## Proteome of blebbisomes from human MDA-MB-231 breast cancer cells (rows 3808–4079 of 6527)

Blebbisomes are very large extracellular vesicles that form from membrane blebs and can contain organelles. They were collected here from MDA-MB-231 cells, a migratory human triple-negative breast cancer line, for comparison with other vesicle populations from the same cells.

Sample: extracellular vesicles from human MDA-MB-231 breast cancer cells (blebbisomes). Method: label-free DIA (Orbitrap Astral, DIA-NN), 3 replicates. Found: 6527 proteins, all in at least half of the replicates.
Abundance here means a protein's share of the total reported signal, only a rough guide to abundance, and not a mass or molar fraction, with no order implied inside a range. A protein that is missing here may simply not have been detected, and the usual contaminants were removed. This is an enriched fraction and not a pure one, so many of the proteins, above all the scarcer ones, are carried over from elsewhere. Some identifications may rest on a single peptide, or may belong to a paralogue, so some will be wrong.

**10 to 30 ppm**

| gene | accession | name | usual location |
| --- | --- | --- | --- |
| ABI2 | Q9NYB9 | Abl interactor 2 | cytoplasm and nucleus |
| ABRACL | Q9P1F3 | Costars family protein ABRACL |  |
| ABRAXAS2 | Q15018 | BRISC complex subunit Abraxas 2 | cytoplasm and nucleus |
| ACBD3 | Q9H3P7 | Golgi resident protein GCP60 | Golgi and mitochondrion |
| ADAM8 | P78325 | Disintegrin and metalloproteinase domain-containing protein 8 | membrane |
| ADRB2 | P07550 | Beta-2 adrenergic receptor | cell membrane and early endosome |
| AKR1A1 | P14550 | Aldo-keto reductase family 1 member A1 | cytoplasm and cytosol |
| ANAPC4 | Q9UJX5 | Anaphase-promoting complex subunit 4 | nucleus |
| ANKRD17 | O75179 | Ankyrin repeat domain-containing protein 17 | cytoplasm and nucleus |
| ANKRD28 | O15084 | Serine/threonine-protein phosphatase 6 regulatory ankyrin repeat subunit A | nucleus and nucleoplasm |
| ARFRP1 | Q13795 | ADP-ribosylation factor-related protein 1 | Golgi |
| ARHGAP12 | Q8IWW6 | Rho GTPase-activating protein 12 |  |
| ARHGAP5 | Q13017 | Rho GTPase-activating protein 5 | cytoplasm and cell membrane |
| ARHGEF28 | Q8N1W1 | Rho guanine nucleotide exchange factor 28 | cytoplasm and cell membrane |
| ARIH2 | O95376 | E3 ubiquitin-protein ligase ARIH2 | nucleus and cytoplasm |
| ARMC9 | Q7Z3E5 | LisH domain-containing protein ARMC9 | cytoplasm and cytoskeleton |
| ASCC3 | Q8N3C0 | Activating signal cointegrator 1 complex subunit 3 | nucleus and cytoplasm |
| ATG5 | Q9H1Y0 | Autophagy protein 5 | cytoplasm and preautophagosomal structure membrane |
| ATG7 | O95352 | Ubiquitin-like modifier-activating enzyme ATG7 | cytoplasm and preautophagosomal structure |
| ATOX1 | O00244 | Copper transport protein ATOX1 |  |
| ATP6V1F | Q16864 | V-type proton ATPase subunit F | cytoplasmic vesicle and secretory vesicle |
| ATP7A | Q04656 | Copper-transporting ATPase 1 | Golgi and cell membrane |
| BABAM1 | Q9NWV8 | BRISC and BRCA1-A complex member 1 | cytoplasm and nucleus |
| BCAR3 | O75815 | Breast cancer anti-estrogen resistance protein 3 | cytoplasm and cell junction |
| BCKDHA | P12694 | 2-oxoisovalerate dehydrogenase subunit alpha, mitochondrial | mitochondrion |
| BIN3 | Q9NQY0 | Bridging integrator 3 | cytoplasm and cytoskeleton |
| BMP4 | P12644 | Bone morphogenetic protein 4 | secreted and extracellular space |
| C2CD2L | O14523 | Phospholipid transfer protein C2CD2L | endoplasmic reticulum and cell membrane |
| CAMK2G | Q13555 | Calcium/calmodulin-dependent protein kinase type II subunit gamma | sarcoplasmic reticulum membrane |
| CASP6 | P55212 | Caspase-6 | cytoplasm and nucleus |
| CC2D1A | Q6P1N0 | Coiled-coil and C2 domain-containing protein 1A | cytoplasm and nucleus |
| CCDC6 | Q16204 | Coiled-coil domain-containing protein 6 | cytoplasm and cytoskeleton |
| CCDC9B | Q6ZUT6 | Coiled-coil domain-containing protein 9B |  |
| CD99L2 | Q8TCZ2 | CD99 antigen-like protein 2 | cell membrane and cell junction |
| CDC34 | P49427 | Ubiquitin-conjugating enzyme E2 R1 | cytoplasm and nucleus |
| CDK11B | P21127 | Cyclin-dependent kinase 11B | cytoplasm and nucleus |
| CDK17 | Q00537 | Cyclin-dependent kinase 17 |  |
| CDK7 | P50613 | Cyclin-dependent kinase 7 | nucleus and cytoplasm |
| CHERP | Q8IWX8 | Calcium homeostasis endoplasmic reticulum protein | cytoplasm and perinuclear region |
| CHML | P26374 | Rab proteins geranylgeranyltransferase component A 2 | cytoplasm and cytosol |
| CLMP | Q9H6B4 | CXADR-like membrane protein | cell junction and tight junction |
| CMKLR2 | P46091 | Chemerin-like receptor 2 | cell membrane |
| CNTNAP1 | P78357 | Contactin-associated protein 1 | membrane and cell junction |
| COG2 | Q14746 | Conserved oligomeric Golgi complex subunit 2 | Golgi |
| COG4 | Q9H9E3 | Conserved oligomeric Golgi complex subunit 4 | cytoplasm and cytosol |
| COL6A1 | P12109 | Collagen alpha-1(VI) chain | secreted and extracellular space |
| COMMD2 | Q86X83 | COMM domain-containing protein 2 | cytoplasm |
| COPS7B | Q9H9Q2 | COP9 signalosome complex subunit 7b | cytoplasm and nucleus |
| COQ10A | Q96MF6 | Coenzyme Q-binding protein COQ10 homolog A, mitochondrial | mitochondrion |
| CORO1A | P31146 | Coronin-1A | cytoplasm and cytoskeleton |
| CRBN | Q96SW2 | Protein cereblon | cytoplasm and nucleus |
| CRYZL1 | O95825 | Quinone oxidoreductase-like protein 1 | early endosome |
| CTNNBL1 | Q8WYA6 | Beta-catenin-like protein 1 | nucleus and cytoplasm |
| CTU1 | Q7Z7A3 | Cytoplasmic tRNA 2-thiolation protein 1 | cytoplasm |
| CXorf38 | Q8TB03 | Uncharacterized protein CXorf38 |  |
| DCAF16 | Q9NXF7 | DDB1- and CUL4-associated factor 16 | nucleus |
| DCTN6 | O00399 | Dynactin subunit 6 | cytoplasm and cytoskeleton |
| DGCR2 | P98153 | Integral membrane protein DGCR2/IDD | membrane |
| DGUOK | Q16854 | Deoxyguanosine kinase, mitochondrial | mitochondrion |
| DHRS4 | Q9BTZ2 | Dehydrogenase/reductase SDR family member 4 | peroxisome and nucleus |
| DIAPH2 | O60879 | Protein diaphanous homolog 2 | cytoplasm and cytosol |
| DIP2C | Q9Y2E4 | Disco-interacting protein 2 homolog C |  |
| DIPK2A | Q8NDZ4 | Divergent protein kinase domain 2A | cytoplasmic vesicle and copi-coated vesicle |
| DIS3 | Q9Y2L1 | Exosome complex exonuclease RRP44 | cytoplasm and nucleus |
| DKC1 | O60832 | H/ACA ribonucleoprotein complex subunit DKC1 | nucleus and nucleolus |
| DNAJC30 | Q96LL9 | DnaJ homolog subfamily C member 30, mitochondrial | mitochondrion |
| DOCK2 | Q92608 | Dedicator of cytokinesis protein 2 | endomembrane system and cytoplasm |
| DYNLT3 | P51808 | Dynein light chain Tctex-type 3 | nucleus and cytoplasm |
| ECT2 | Q9H8V3 | Protein ECT2 | nucleus and cytoplasm |
| EGFL7 | Q9UHF1 | Epidermal growth factor-like protein 7 | secreted and extracellular space |
| EHBP1 | Q8NDI1 | EH domain-binding protein 1 | cytoplasm and membrane |
| ENY2 | Q9NPA8 | Transcription and mRNA export factor ENY2 | nucleus and nucleoplasm |
| EP400 | Q96L91 | E1A-binding protein p400 | nucleus |
| EPHA4 | P54764 | Ephrin type-A receptor 4 | cell membrane and cell projection |
| ERCC2 | P18074 | General transcription and DNA repair factor IIH helicase subunit XPD | nucleus and cytoplasm |
| ERI3 | O43414 | ERI1 exoribonuclease 3 |  |
| EXOC6 | Q8TAG9 | Exocyst complex component 6 | cytoplasm and perinuclear region |
| FAM20B | O75063 | Glycosaminoglycan xylosylkinase | Golgi |
| FBXL20 | Q96IG2 | F-box/LRR-repeat protein 20 | cytoplasm |
| FCHO2 | Q0JRZ9 | F-BAR domain only protein 2 | membrane and clathrin-coated pit |
| FNTB | P49356 | Protein farnesyltransferase subunit beta |  |
| FRMD4A | Q9P2Q2 | FERM domain-containing protein 4A | cytoplasm and cytoskeleton |
| FURIN | P09958 | Furin | Golgi and cell membrane |
| GALNT4 | Q8N4A0 | Polypeptide N-acetylgalactosaminyltransferase 4 | Golgi |
| GAS2L1 | Q99501 | GAS2-like protein 1 | cytoplasm and cytoskeleton |
| GATC | O43716 | Glutamyl-tRNA(Gln) amidotransferase subunit C, mitochondrial | mitochondrion |
| GFM2 | Q969S9 | Ribosome-releasing factor 2, mitochondrial | mitochondrion |
| GGT5 | P36269 | Glutathione hydrolase 5 proenzyme | membrane |
| GIT1 | Q9Y2X7 | ARF GTPase-activating protein GIT1 | cytoplasm and synapse |
| GIT2 | Q14161 | ARF GTPase-activating protein GIT2 |  |
| GLCE | O94923 | D-glucuronyl C5-epimerase | Golgi |
| GNL2 | Q13823 | Nucleolar GTP-binding protein 2 | nucleus and nucleolus |
| GRIPAP1 | Q4V328 | GRIP1-associated protein 1 | early endosome membrane and recycling endosome membrane |
| GRK2 | P25098 | Beta-adrenergic receptor kinase 1 | cytoplasm and cell membrane |
| GRPEL2 | Q8TAA5 | GrpE protein homolog 2, mitochondrial | mitochondrion |
| GRWD1 | Q9BQ67 | Glutamate-rich WD repeat-containing protein 1 | nucleus and nucleolus |
| GTPBP8 | Q8N3Z3 | GTP-binding protein 8 |  |
| GXYLT1 | Q4G148 | Glucoside xylosyltransferase 1 | membrane |
| H1-10 | Q92522 | Histone H1.10 | nucleus and chromosome |
| HBS1L | Q9Y450 | HBS1-like protein | cytoplasm |
| HCFC1 | P51610 | Host cell factor 1 | cytoplasm and nucleus |
| HECTD3 | Q5T447 | E3 ubiquitin-protein ligase HECTD3 | cytoplasm and perinuclear region |
| HERC5 | Q9UII4 | E3 ISG15--protein ligase HERC5 | cytoplasm and perinuclear region |
| HGFAC | Q04756 | Hepatocyte growth factor activator serine protease | secreted |
| HKDC1 | Q2TB90 | Hexokinase HKDC1 | cytoplasm and mitochondrion |
| HMGB3 | O15347 | High mobility group protein B3 | nucleus and chromosome |
| IFI35 | P80217 | Interferon-induced 35 kDa protein | cytoplasm and nucleus |
| IFT25 | Q9Y547 | Intraflagellar transport protein 25 homolog | cell projection and cilium |
| IGFBP3 | P17936 | Insulin-like growth factor-binding protein 3 | secreted and nucleus |
| IL4R | P24394 | Interleukin-4 receptor subunit alpha | cell membrane and secreted |
| INPP5F | Q9Y2H2 | Phosphatidylinositide phosphatase SAC2 | membrane and clathrin-coated pit |
| INPPL1 | O15357 | Phosphatidylinositol 3,4,5-trisphosphate 5-phosphatase 2 | cytoplasm and cytosol |
| INTS5 | Q6P9B9 | Integrator complex subunit 5 | nucleus and cytoplasm |
| IRS2 | Q9Y4H2 | Insulin receptor substrate 2 | cytoplasm and cytosol |
| KCNQ5 | Q9NR82 | Potassium voltage-gated channel subfamily KQT member 5 | cell membrane |
| KCTD14 | Q9BQ13 | BTB/POZ domain-containing protein KCTD14 |  |
| KIF15 | Q9NS87 | Kinesin-like protein KIF15 | cytoplasm and cytoskeleton |
| LAYN | Q6UX15 | Layilin | membrane |
| LOXL2 | Q9Y4K0 | Lysyl oxidase homolog 2 | secreted and extracellular space |
| LPGAT1 | Q92604 | Acyl-CoA:lysophosphatidylglycerol acyltransferase 1 | endoplasmic reticulum |
| LRP6 | O75581 | Low-density lipoprotein receptor-related protein 6 | cell membrane and endoplasmic reticulum |
| LSG1 | Q9H089 | Large subunit GTPase 1 homolog | cytoplasm and endoplasmic reticulum |
| MALT1 | Q9UDY8 | Mucosa-associated lymphoid tissue lymphoma translocation protein 1 | cytoplasm and perinuclear region |
| MAN2A2 | P49641 | Alpha-mannosidase 2x | Golgi |
| MAPK3 | P27361 | Mitogen-activated protein kinase 3 | cytoplasm and nucleus |
| MAPRE2 | Q15555 | Microtubule-associated protein RP/EB family member 2 | cytoplasm and cytoskeleton |
| MBP | P02686 | Myelin basic protein | myelin membrane and nucleus |
| MEN1 | O00255 | Menin | nucleus |
| MFSD12 | Q6NUT3 | Major facilitator superfamily domain-containing protein 12 | melanosome membrane and lysosome |
| MFSD4B | Q5TF39 | Sodium-dependent glucose transporter 1 | apical cell membrane |
| MGAT4B | Q9UQ53 | Alpha-1,3-mannosyl-glycoprotein 4-beta-N-acetylglucosaminyltransferase B | Golgi |
| MICAL1 | Q8TDZ2 | [F-actin]-monooxygenase MICAL1 | cytoplasm and cytoskeleton |
| MINPP1 | Q9UNW1 | Multiple inositol polyphosphate phosphatase 1 | endoplasmic reticulum and secreted |
| MOB3A | Q96BX8 | MOB kinase activator 3A |  |
| MRTO4 | Q9UKD2 | mRNA turnover protein 4 homolog | nucleus and nucleolus |
| MST1R | Q04912 | Macrophage-stimulating protein receptor | membrane |
| MSTO1 | Q9BUK6 | Protein misato homolog 1 | mitochondrion and cytoplasm |
| MTA2 | O94776 | Metastasis-associated protein MTA2 | nucleus |
| MTHFS | P49914 | 5-formyltetrahydrofolate cyclo-ligase | cytoplasm |
| MTMR1 | Q13613 | Phosphatidylinositol-3-phosphate phosphatase MTMR1 | cell membrane and cytoplasm |
| MTMR12 | Q9C0I1 | Myotubularin-related protein 12 | cytoplasm and sarcoplasmic reticulum |
| MYD88 | Q99836 | Myeloid differentiation primary response protein MyD88 | cytoplasm and nucleus |
| MYO18A | Q92614 | Unconventional myosin-XVIIIa | Golgi and cytoplasm |
| NAA35 | Q5VZE5 | N-alpha-acetyltransferase 35, NatC auxiliary subunit | cytoplasm |
| NADSYN1 | Q6IA69 | Glutamine-dependent NAD(+) synthetase |  |
| NAE1 | Q13564 | NEDD8-activating enzyme E1 regulatory subunit | cell membrane |
| NBAS | A2RRP1 | NBAS subunit of NRZ tethering complex | cytoplasm and endoplasmic reticulum |
| NBEAL1 | Q6ZS30 | Neurobeachin-like protein 1 |  |
| NCAPH | Q15003 | Condensin complex subunit 2 | nucleus and cytoplasm |
| NCK1 | P16333 | SH2/SH3 adapter protein NCK1 | cytoplasm and endoplasmic reticulum |
| NCKIPSD | Q9NZQ3 | NCK-interacting protein with SH3 domain | nucleus |
| NEMF | O60524 | Ribosome quality control complex subunit NEMF | cytoplasm and cytosol |
| NFIC | P08651 | Nuclear factor 1 C-type | nucleus |
| NMD3 | Q96D46 | 60S ribosomal export protein NMD3 | cytoplasm and nucleus |
| NOL11 | Q9H8H0 | Nucleolar protein 11 | nucleus and nucleolus |
| NQO2 | P16083 | Ribosyldihydronicotinamide dehydrogenase [quinone] | cytoplasm |
| NUDCD2 | Q8WVJ2 | NudC domain-containing protein 2 | chromosome and centromere |
| NUP133 | Q8WUM0 | Nuclear pore complex protein Nup133 | nucleus and nuclear pore complex |
| OARD1 | Q9Y530 | ADP-ribose glycohydrolase OARD1 | nucleus and nucleoplasm |
| OAS3 | Q9Y6K5 | 2'-5'-oligoadenylate synthase 3 | cytoplasm and nucleus |
| OSBPL10 | Q9BXB5 | Oxysterol-binding protein-related protein 10 | cytoplasm and cytoskeleton |
| PAM | P19021 | Peptidyl-glycine alpha-amidating monooxygenase | cytoplasmic vesicle and secretory vesicle membrane |
| PARP12 | Q9H0J9 | Protein mono-ADP-ribosyltransferase PARP12 | nucleus and Golgi |
| PCDHB13 | Q9Y5F0 | Protocadherin beta-13 | cell membrane |
| PCDHGB2 | Q9Y5G2 | Protocadherin gamma-B2 | cell membrane |
| PDS5B | Q9NTI5 | Sister chromatid cohesion protein PDS5 homolog B | nucleus |
| PDSS2 | Q86YH6 | All trans-polyprenyl-diphosphate synthase PDSS2 | mitochondrion |
| PDXDC1 | Q6P996 | Pyridoxal-dependent decarboxylase domain-containing protein 1 |  |
| PDXP | Q96GD0 | Chronophin | cytoplasm and cytosol |
| PEX5 | P50542 | Peroxisomal targeting signal 1 receptor | cytoplasm and cytosol |
| PFKFB2 | O60825 | 6-phosphofructo-2-kinase/fructose-2,6-bisphosphatase 2 |  |
| PHYHD1 | Q5SRE7 | Phytanoyl-CoA dioxygenase domain-containing protein 1 |  |
| PICALM | Q13492 | Phosphatidylinositol-binding clathrin assembly protein | cell membrane and membrane |
| PIK3C2A | O00443 | Phosphatidylinositol 4-phosphate 3-kinase C2 domain-containing subunit alpha | cell membrane and cytoplasmic vesicle |
| PIK3R2 | O00459 | Phosphatidylinositol 3-kinase regulatory subunit beta |  |
| PKP4 | Q99569 | Plakophilin-4 | cell junction and desmosome |
| PLPP1 | O14494 | Phospholipid phosphatase 1 | cell membrane and apical cell membrane |
| PLS1 | Q14651 | Plastin-1 | cytoplasm and cell projection |
| PM20D2 | Q8IYS1 | Xaa-Arg dipeptidase |  |
| PMEPA1 | Q969W9 | Protein TMEPAI | early endosome membrane and Golgi |
| POLD2 | P49005 | DNA polymerase delta subunit 2 | nucleus |
| POMT2 | Q9UKY4 | Protein O-mannosyl-transferase 2 | endoplasmic reticulum |
| PPP1R12A | O14974 | Protein phosphatase 1 regulatory subunit 12A | cytoplasm and cytoskeleton |
| PRAG1 | Q86YV5 | Inactive tyrosine-protein kinase PRAG1 | cytoplasm and cell junction |
| PRKCZ | Q05513 | Protein kinase C zeta type | cytoplasm and endosome |
| PRORP | O15091 | Mitochondrial ribonuclease P catalytic subunit | mitochondrion |
| PUM3 | Q15397 | Pumilio homolog 3 | nucleus and nucleolus |
| PXK | Q7Z7A4 | PX domain-containing protein kinase-like protein | cytoplasm and cell membrane |
| PXN | P49023 | Paxillin | cytoplasm and cytoskeleton |
| RABL3 | Q5HYI8 | Rab-like protein 3 |  |
| RABL6 | Q3YEC7 | Rab-like protein 6 | cytoplasm and nucleus |
| RBM28 | Q9NW13 | RNA-binding protein 28 | nucleus and nucleolus |
| RIMOC1 | A6NDU8 | RAB7A-interacting MON1-CCZ1 complex subunit 1 | cytoplasm and cytosol |
| RIN1 | Q13671 | Ras and Rab interactor 1 | cytoplasm and membrane |
| RMC1 | Q96DM3 | Regulator of MON1-CCZ1 complex | lysosome and late endosome membrane |
| RNF11 | Q9Y3C5 | RING finger protein 11 | early endosome and recycling endosome |
| RNF13 | O43567 | E3 ubiquitin-protein ligase RNF13 | endoplasmic reticulum and late endosome membrane |
| RNPS1 | Q15287 | RNA-binding protein with serine-rich domain 1 | nucleus and cytoplasm |
| RSPRY1 | Q96DX4 | RING finger and SPRY domain-containing protein 1 | secreted |
| RTN4IP1 | Q8WWV3 | NAD(P)H oxidoreductase RTN4IP1, mitochondrial | mitochondrion |
| RYK | P34925 | Tyrosine-protein kinase RYK | membrane and nucleus |
| S100A3 | P33764 | Protein S100-A3 | cytoplasm |
| S100A9 | P06702 | Protein S100-A9 | secreted and cytoplasm |
| SAMD4B | Q5PRF9 | Protein Smaug homolog 2 | cytoplasm and nucleus |
| SDCBP2 | Q9H190 | Syntenin-2 | cytoplasm and nucleus |
| SDK1 | Q7Z5N4 | Protein sidekick-1 | cell membrane and synapse |
| SELENOF | O60613 | Selenoprotein F | endoplasmic reticulum |
| SERAC1 | Q96JX3 | Protein SERAC1 | mitochondrion and endoplasmic reticulum |
| SF3A3 | Q12874 | Splicing factor 3A subunit 3 | nucleus |
| SLC26A6 | Q9BXS9 | Solute carrier family 26 member 6 | cell membrane and apical cell membrane |
| SLC7A6 | Q92536 | Y+L amino acid transporter 2 | cell membrane |
| SMAD5 | Q99717 | Mothers against decapentaplegic homolog 5 | cytoplasm and nucleus |
| SMARCA5 | O60264 | SWI/SNF-related matrix-associated actin-dependent regulator of chromatin subfamily A member 5 | nucleus and chromosome |
| SMIM12 | Q96EX1 | Small integral membrane protein 12 | membrane |
| SMN1 | Q16637 | Survival motor neuron protein | nucleus and gem |
| SNAPIN | O95295 | SNARE-associated protein Snapin | membrane and cytoplasm |
| SNRNP40 | Q96DI7 | U5 small nuclear ribonucleoprotein 40 kDa protein | nucleus |
| SNX21 | Q969T3 | Sorting nexin-21 | cytoplasmic vesicle membrane and early endosome membrane |
| SORBS3 | O60504 | Vinexin | cell junction and cytoplasm |
| SPATA20 | Q8TB22 | Spermatogenesis-associated protein 20 | secreted |
| SPECC1L | Q69YQ0 | Cytospin-A | cytoplasm and cytoskeleton |
| SPRED1 | Q7Z699 | Sprouty-related, EVH1 domain-containing protein 1 | cell membrane and membrane |
| ST6GALNAC4 | Q9H4F1 | Alpha-N-acetyl-neuraminyl-2,3-beta-galactosyl-1,3-N-acetyl-galactosaminide alpha-2,6-sialyltransferase | Golgi |
| STAT6 | P42226 | Signal transducer and activator of transcription 6 | cytoplasm and nucleus |
| STC1 | P52823 | Stanniocalcin-1 | secreted |
| STK11IP | Q8N1F8 | Serine/threonine-protein kinase 11-interacting protein | cytoplasm |
| STK26 | Q9P289 | Serine/threonine-protein kinase 26 | cytoplasm and Golgi |
| SUPT6H | Q7KZ85 | Transcription elongation factor SPT6 | nucleus |
| TACC1 | O75410 | Transforming acidic coiled-coil-containing protein 1 | cytoplasm and nucleus |
| TBC1D10B | Q4KMP7 | TBC1 domain family member 10B | cytoplasm and cell membrane |
| TBC1D24 | Q9ULP9 | TBC1 domain family member 24 | cell membrane and cytoplasm |
| TGFB1I1 | O43294 | Transforming growth factor beta-1-induced transcript 1 protein | cell junction and focal adhesion |
| TGFB2 | P61812 | Transforming growth factor beta-2 proprotein | secreted and extracellular space |
| TGFBI | Q15582 | Transforming growth factor-beta-induced protein ig-h3 | secreted and extracellular space |
| TGFBR3 | Q03167 | Transforming growth factor beta receptor type 3 | cell membrane and secreted |
| THBD | P07204 | Thrombomodulin | membrane |
| TLCD4 | Q96MV1 | TLC domain-containing protein 4 | membrane |
| TLR2 | O60603 | Toll-like receptor 2 | membrane and cytoplasmic vesicle |
| TLR6 | Q9Y2C9 | Toll-like receptor 6 | cell membrane and cytoplasmic vesicle |
| TMEM164 | Q5U3C3 | Transmembrane protein 164 | membrane |
| TMEM184B | Q9Y519 | Transmembrane protein 184B | membrane |
| TMEM184C | Q9NVA4 | Transmembrane protein 184C | membrane |
| TMEM51 | Q9NW97 | Transmembrane protein 51 | membrane |
| TOM1L2 | Q6ZVM7 | TOM1-like protein 2 |  |
| TOMM7 | Q9P0U1 | Mitochondrial import receptor subunit TOM7 homolog | mitochondrion |
| TOP2B | Q02880 | DNA topoisomerase 2-beta | nucleus and nucleolus |
| TPMT | P51580 | Thiopurine S-methyltransferase | cytoplasm |
| TRABD | Q9H4I3 | TraB domain-containing protein |  |
| TRIM38 | O00635 | E3 ubiquitin-protein ligase TRIM38 | cytoplasm |
| TSKU | Q8WUA8 | Tsukushi | secreted |
| TTL | Q8NG68 | Tubulin--tyrosine ligase |  |
| TXNRD2 | Q9NNW7 | Thioredoxin reductase 2, mitochondrial | mitochondrion |
| U2SURP | O15042 | U2 snRNP-associated SURP motif-containing protein | nucleus |
| UBA2 | Q9UBT2 | SUMO-activating enzyme subunit 2 | cytoplasm and nucleus |
| UBASH3B | Q8TF42 | Ubiquitin-associated and SH3 domain-containing protein B | cytoplasm and nucleus |
| UBE4B | O95155 | Ubiquitin conjugation factor E4 B | cytoplasm and nucleus |
| UCHL3 | P15374 | Ubiquitin carboxyl-terminal hydrolase isozyme L3 | cytoplasm |
| UCK2 | Q9BZX2 | Uridine-cytidine kinase 2 |  |
| UGGT2 | Q9NYU1 | UDP-glucose:glycoprotein glucosyltransferase 2 | endoplasmic reticulum |
| UNC93B1 | Q9H1C4 | Protein unc-93 homolog B1 | endoplasmic reticulum and endosome |
| USP19 | O94966 | Ubiquitin carboxyl-terminal hydrolase 19 | endoplasmic reticulum |
| USP47 | Q96K76 | Ubiquitin carboxyl-terminal hydrolase 47 | cytoplasm |
| UVRAG | Q9P2Y5 | UV radiation resistance-associated gene protein | late endosome and lysosome |
| VPS11 | Q9H270 | Vacuolar protein sorting-associated protein 11 homolog | endosome and late endosome membrane |
| VPS36 | Q86VN1 | Vacuolar protein-sorting-associated protein 36 | cytoplasm and endosome |
| VPS52 | Q8N1B4 | Vacuolar protein sorting-associated protein 52 homolog | Golgi and endosome membrane |
| WIPI2 | Q9Y4P8 | WD repeat domain phosphoinositide-interacting protein 2 | preautophagosomal structure membrane |
| XPO4 | Q9C0E2 | Exportin-4 | cytoplasm and nucleus |
| XRN2 | Q9H0D6 | 5'-3' exoribonuclease 2 | nucleus and nucleolus |
| ZC3H15 | Q8WU90 | Zinc finger CCCH domain-containing protein 15 | cytoplasm and nucleus |
| ZDHHC17 | Q8IUH5 | Palmitoyltransferase ZDHHC17 | Golgi and cytoplasmic vesicle membrane |
| ZDHHC5 | Q9C0B5 | Palmitoyltransferase ZDHHC5 | cell membrane and synapse |